## UBP14 (Ubiquitin carboxyl-terminal hydrolase 14) in Saccharomyces cerevisiae [P38237]

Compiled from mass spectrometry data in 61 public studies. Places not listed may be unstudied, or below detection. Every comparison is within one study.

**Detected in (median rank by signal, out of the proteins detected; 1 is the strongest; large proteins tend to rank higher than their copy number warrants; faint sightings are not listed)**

cultured cells	rank 1500 of 3500 (58 studies, middle half 1300 to 1800)
meiotic cells	rank 1400 of 2600 (1 study)
colonies	rank 1600 of 2500 (1 study)

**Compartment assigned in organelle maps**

nucleus	yeast cells

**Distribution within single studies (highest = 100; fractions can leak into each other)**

fractions of cultured cells: whole 100, carbonate-washed membranes 17, crude membranes 15, ER membranes, Rtn1 immunoisolation 10
fractions of cultured cells: cytosol 100, 3,000 g pellet 17, 1,000 g pellet 13, 24,000 g pellet 11, down to 12,000 g pellet 10

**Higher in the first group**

nitrogen limitation (C/N 50) vs carbon limitation [Saccharomyces cerevisiae chemostat cultures at dilution rate 0.2 per hour]: 2.1-fold (n=2)
nitrogen limitation (C/N 115) vs carbon limitation [Saccharomyces cerevisiae chemostat cultures at dilution rate 0.2 per hour]: 2-fold (n=2)
37 °C for 60 min vs 25 °C, Hsf1-depleted Msn2/4-deleted cells [Saccharomyces cerevisiae cells]: 2.9-fold (n=3)
Hsf1 depletion with Msn2/Msn4 deletion vs wild type, at 37 °C for 60 min [Saccharomyces cerevisiae cells]: 9.4-fold (n=3)
Hsf1 depletion with Msn2/Msn4 deletion vs control strain, at 37 °C for 30 min [Saccharomyces cerevisiae anchor-away strain cells]: 1.8-fold (n=3)
desiccated and rehydrated soluble fraction vs total lysate [clarified lysate of Saccharomyces cerevisiae BY4742 cells from log-phase culture]: 1.5-fold (n=3)